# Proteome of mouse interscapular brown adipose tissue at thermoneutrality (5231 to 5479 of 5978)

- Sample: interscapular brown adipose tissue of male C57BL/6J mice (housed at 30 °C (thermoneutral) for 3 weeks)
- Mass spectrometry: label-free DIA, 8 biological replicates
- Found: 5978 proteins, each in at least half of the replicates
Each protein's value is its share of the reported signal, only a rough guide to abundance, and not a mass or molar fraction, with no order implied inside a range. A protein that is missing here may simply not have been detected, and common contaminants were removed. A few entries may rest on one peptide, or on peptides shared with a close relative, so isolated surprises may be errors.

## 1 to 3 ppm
gene_name	description
Abitram	Protein Abitram
Acsl3	Fatty acid CoA ligase Acsl3
Alkbh6	Probable RNA/DNA demethylase ALKBH6
Ankrd44	Serine/threonine-protein phosphatase 6 regulatory ankyrin repeat subunit B
Ano1	Anoctamin-1
Aox2	Aldehyde oxidase 2
Ap4e1	AP-4 complex subunit epsilon-1
Aph1a	Gamma-secretase subunit APH-1A
Apoc2	Apolipoprotein C-II
Arfgef1	Brefeldin A-inhibited guanine nucleotide-exchange protein 1
Arg1	Arginase-1
Arhgap12	Rho GTPase-activating protein 12
Arhgef40	Rho guanine nucleotide exchange factor 40
Armh3	Armadillo-like helical domain-containing protein 3
Ascc3	Activating signal cointegrator 1 complex subunit 3
Atf2	Cyclic AMP-dependent transcription factor ATF-2
Atg12	Ubiquitin-like protein ATG12
Atp8a1	Phospholipid-transporting ATPase IA
B4galt7	Beta-1,4-galactosyltransferase 7
Bfar	Bifunctional apoptosis regulator
Bloc1s6	Biogenesis of lysosome-related organelles complex 1 subunit 6
Bltp3b	Bridge-like lipid transfer protein family member 3B
Bnip2	BCL2/adenovirus E1B 19 kDa protein-interacting protein 2
Brd9	Bromodomain-containing protein 9
Btc	Probetacellulin
C1ra	Complement C1r-A subcomponent
Cacnb4/Cacnb1	Voltage-dependent L-type calcium channel subunit beta-4
Camsap2	Calmodulin-regulated spectrin-associated protein 2
Camsap3	Calmodulin-regulated spectrin-associated protein 3
Casq2	Calsequestrin-2
Ccdc25	Coiled-coil domain-containing protein 25
Ccdc85a	Coiled-coil domain-containing protein 85A
Cd209d	CD209 antigen-like protein D
Cdk13	Cyclin-dependent kinase 13
Chchd5	Coiled-coil-helix-coiled-coil-helix domain-containing protein 5
Chlsn	Cholesin
Cit	Citron Rho-interacting kinase
Clcn7	H(+)/Cl(-) exchange transporter 7
Cmtm4	CKLF-like MARVEL transmembrane domain-containing protein 4
Cmtm8	CKLF-like MARVEL transmembrane domain-containing protein 8
Cog1	Conserved oligomeric Golgi complex subunit 1
Colec12	Collectin-12
Cox6b2	Cytochrome c oxidase subunit 6B2
Cox8b	Cytochrome c oxidase subunit 8B, mitochondrial
Crp	C-reactive protein
Ctcf	Transcriptional repressor CTCF
Ctf1	Cardiotrophin-1
Ctps1	CTP synthase 1
Ctr9	RNA polymerase-associated protein CTR9 homolog
Cybb	NADPH oxidase 2
Dbndd2	Dysbindin domain-containing protein 2
Dclk1	Serine/threonine-protein kinase DCLK1
Ddx18	ATP-dependent RNA helicase DDX18
Dlc1	Rho GTPase-activating protein 7
Dmap1	DNA methyltransferase 1-associated protein 1
Dmxl1	DmX-like protein 1
Dnaaf5	Dynein axonemal assembly factor 5
Dnajb14	DnaJ homolog subfamily B member 14
Dnajc25	DnaJ homolog subfamily C member 25
Dpp8	Dipeptidyl peptidase 8
Dpp9	Dipeptidyl peptidase 9
Dram2	DNA damage-regulated autophagy modulator protein 2
E2f4	Transcription factor E2F4
Ece1	Endothelin-converting enzyme 1
Eif2ak2	Interferon-induced, double-stranded RNA-activated protein kinase
Emc9	ER membrane protein complex subunit 9
Emilin2	EMILIN-2
Eogt	EGF domain-specific O-linked N-acetylglucosamine transferase
Esrra	Steroid hormone receptor ERR1
Exosc5	Exosome complex component RRP46
Fbxl15	F-box/LRR-repeat protein 15
Fbxl17	F-box/LRR-repeat protein 17
Fhip2b	FHF complex subunit HOOK-interacting protein 2B
Fmnl3	Formin-like protein 3
Foxo1	Forkhead box protein O1
Fry	Protein furry homolog
Ganc	Neutral alpha-glucosidase C
Gap43	Neuromodulin
Gfpt2	Glutamine--fructose-6-phosphate aminotransferase [isomerizing] 2
Ghdc	GH3 domain-containing protein
Gnb5	Guanine nucleotide-binding protein subunit beta-5
Gpatch11	G patch domain-containing protein 11
Gprin3	G protein-regulated inducer of neurite outgrowth 3
Grcc10	Protein C10
Grpel2	GrpE protein homolog 2, mitochondrial
Gskip	GSK3B-interacting protein
Gtf2e1	General transcription factor IIE subunit 1
Gtf2e2	General transcription factor IIE subunit 2
H2-Q7/H2-Q9	H-2 class I histocompatibility antigen, Q7 alpha chain
Hhatl	Protein-cysteine N-palmitoyltransferase HHAT-like protein
Hpf1	Histone PARylation factor 1
Hsd17b7	3-keto-steroid reductase/17-beta-hydroxysteroid dehydrogenase 7
Htra1	Serine protease HTRA1
Icmt	Protein-S-isoprenylcysteine O-methyltransferase
Ifi30	Gamma-interferon-inducible lysosomal thiol reductase
Igfbp4	Insulin-like growth factor-binding protein 4
Irag1	Inositol 1,4,5-triphosphate receptor associated 1
Jsrp1	Junctional sarcoplasmic reticulum protein 1
Jund	Transcription factor JunD
Kiaa2013	Uncharacterized protein KIAA2013
Kif3b	Kinesin-like protein KIF3B
Kifbp	KIF-binding protein
Kpna2	Importin subunit alpha-1
Kptn	KICSTOR complex protein kaptin
Lcn2	Neutrophil gelatinase-associated lipocalin
Lemd3	Inner nuclear membrane protein Man1
Limd2/Lima1	LIM domain-containing protein 2
Lrch1	Leucine-rich repeat and calponin homology domain-containing protein 1
Ltc4s	Leukotriene C4 synthase
Lurap1	Leucine rich adaptor protein 1
Lyve1	Lymphatic vessel endothelial hyaluronic acid receptor 1
Mad1l1	Mitotic spindle assembly checkpoint protein MAD1
Map3k6	Mitogen-activated protein kinase kinase kinase 6
Map4k3	Mitogen-activated protein kinase kinase kinase kinase 3
Me2	NAD-dependent malic enzyme, mitochondrial
Med22	Mediator of RNA polymerase II transcription subunit 22
Mettl15	12S rRNA N(4)-cytidine methyltransferase METTL15
Mettl9	Protein-L-histidine N-pros-methyltransferase
Mib1	E3 ubiquitin-protein ligase MIB1
Mlxipl	Carbohydrate-responsive element-binding protein
Mphosph10	U3 small nucleolar ribonucleoprotein protein MPP10
Mpp2	MAGUK p55 subfamily member 2
Mpv17l2	Mpv17-like protein 2
Mtr	Methionine synthase
Ncbp3	Nuclear cap-binding protein subunit 3
Nceh1	Neutral cholesterol ester hydrolase 1
Ndc1	Nucleoporin NDC1
Ndufaf8	NADH dehydrogenase [ubiquinone] 1 alpha subcomplex assembly factor 8
Nelfe	Negative elongation factor E
Nfkb2	Nuclear factor NF-kappa-B p100 subunit
Nhej1	Non-homologous end-joining factor 1
Ninj1	Ninjurin-1
Nradd	Death domain-containing membrane protein NRADD
Ntan1	Protein N-terminal asparagine amidohydrolase
Nudt22	Uridine diphosphate glucose pyrophosphatase NUDT22
Otop1	Proton channel OTOP1
Otud7b/Otud7a	OTU domain-containing protein 7B
Otulin	Ubiquitin thioesterase otulin
Pafah2	Platelet-activating factor acetylhydrolase 2, cytoplasmic
Parm1	Prostate androgen-regulated mucin-like protein 1 homolog
Parp9	Protein mono-ADP-ribosyltransferase PARP9
Pcif1	mRNA (2'-O-methyladenosine-N(6)-)-methyltransferase
Pcmtd2	Protein-L-isoaspartate O-methyltransferase domain-containing protein 2
Pdzd11	PDZ domain-containing protein 11
Peak1	Inactive tyrosine-protein kinase PEAK1
Pex11g	Peroxisomal membrane protein 11C
Pex26	Peroxisome assembly protein 26
Pex39	Peroxisomal biogenesis factor 39
Pgm2l1	Glucose 1,6-bisphosphate synthase
Pld2	Phospholipase D2
Plekhh3	Pleckstrin homology domain-containing family H member 3
Plpp1	Phospholipid phosphatase 1
Plpp6	Polyisoprenoid diphosphate/phosphate phosphohydrolase PLPP6
Plrg1	Pleiotropic regulator 1
Pnpla7	Patatin-like phospholipase domain-containing protein 7
Poldip3	Polymerase delta-interacting protein 3
Polr1d	DNA-directed RNA polymerases I and III subunit RPAC2
Polr2i	DNA-directed RNA polymerase II subunit RPB9
Polrmt	DNA-directed RNA polymerase, mitochondrial
Pphln1	Periphilin-1
Ppp1r3b	Protein phosphatase 1 regulatory subunit 3B
Prkcd	Protein kinase C delta type
Prkrip1	PRKR-interacting protein 1
Psen1	Presenilin-1
Ptgs1	Prostaglandin G/H synthase 1
Ptprc	Receptor-type tyrosine-protein phosphatase C
Pwp1	Periodic tryptophan protein 1 homolog
Rab17	Ras-related protein Rab-17
Rad50	DNA repair protein RAD50
Rai14	Ankycorbin
Ranbp9	Ran-binding protein 9
Rassf2	Ras association domain-containing protein 2
Rb1cc1	RB1-inducible coiled-coil protein 1
Rbbp5	Retinoblastoma-binding protein 5
Rbfa	Putative ribosome-binding factor A, mitochondrial
Rbm26	RNA-binding protein 26
Rbm38	RNA-binding protein 38
Rgs10	Regulator of G-protein signaling 10
Rmdn2	Regulator of microtubule dynamics protein 2
Rnf141	RING finger protein 141
Rnf170	E3 ubiquitin-protein ligase RNF170
Rnf20	E3 ubiquitin-protein ligase BRE1A
Rnf25	E3 ubiquitin-protein ligase RNF25
RO60	RNA-binding protein Ro60
Rpl7l1	Large ribosomal subunit protein uL30-like 1
Rprd2	Regulation of nuclear pre-mRNA domain-containing protein 2
Rps6kb1	Ribosomal protein S6 kinase beta-1
Rrm1	Ribonucleoside-diphosphate reductase large subunit
Rrm2b	Ribonucleoside-diphosphate reductase subunit M2 B
Saal1	Protein SAAL1
Sash3	SAM and SH3 domain-containing protein 3
Sbno1	Protein strawberry notch homolog 1
Scarf1	Scavenger receptor class F member 1
Scyl3	Protein-associating with the carboxyl-terminal domain of ezrin
Sdc2	Syndecan-2
Serinc1	Serine incorporator 1
Sh3pxd2b/Sh3pxd2a	SH3 and PX domain-containing protein 2B
Sin3a	Paired amphipathic helix protein Sin3a
Skap2	Src kinase-associated phosphoprotein 2
Slc12a4	Solute carrier family 12 member 4
Slc25a40	Mitochondrial glutathione transporter SLC25A40
Slc33a1	Acetyl-coenzyme A transporter 1
Slc38a10	Solute carrier family 38 member 10
Slc4a7	Sodium bicarbonate cotransporter 3
Sltm	SAFB-like transcription modulator
Smoc2	SPARC-related modular calcium-binding protein 2
Specc1l	Cytospin-A
Spp2	Secreted phosphoprotein 24
Sppl2a	Signal peptide peptidase-like 2A
Stard13	StAR-related lipid transfer protein 13
Stat2	Signal transducer and activator of transcription 2
Sugp1	SURP and G-patch domain-containing protein 1
Syn3	Synapsin-3
Taf12	Transcription initiation factor TFIID subunit 12
Tarbp2	RISC-loading complex subunit TARBP2
Tdrd3	Tudor domain-containing protein 3
Thoc2	THO complex subunit 2
Thoc5	THO complex subunit 5 homolog
Tmem119	Transmembrane protein 119
Tmem165	Putative divalent cation/proton antiporter TMEM165
Tmem175	Endosomal/lysosomal proton channel TMEM175
Tmem230	Transmembrane protein 230
Tmem254	Transmembrane protein 254
Tmem9b	Transmembrane protein 9B
Tox4	TOX high mobility group box family member 4
Trex1	Three-prime repair exonuclease 1
Trim12a	Tripartite motif-containing protein 12A
Trim47	E3 ubiquitin-protein ligase TRIM47
Ttl	Tubulin--tyrosine ligase
Tubgcp2	Gamma-tubulin complex component 2
Tyw5	tRNA wybutosine-synthesizing protein 5
Ube2d1	Ubiquitin-conjugating enzyme E2 D1
Ulk4	Serine/threonine-protein kinase ULK4
Vps18	Vacuolar protein sorting-associated protein 18 homolog
Vps39	Vam6/Vps39-like protein
Vrk3	Serine/threonine-protein kinase VRK3
Wbp4	WW domain-binding protein 4
Wdr11	WD repeat-containing protein 11
Wdr7	WD repeat-containing protein 7
Wdr82	WD repeat-containing protein 82
Xab2	Pre-mRNA-splicing factor SYF1
Xpo5	Exportin-5
Xrcc5	X-ray repair cross-complementing protein 5
Xrcc6	X-ray repair cross-complementing protein 6
Yipf5	Protein YIPF5
Zeb2	Zinc finger E-box-binding homeobox 2
Zfp36l2	mRNA decay activator protein ZFP36L2
Znf22	Zinc finger protein 22
Znf703	Zinc finger protein 703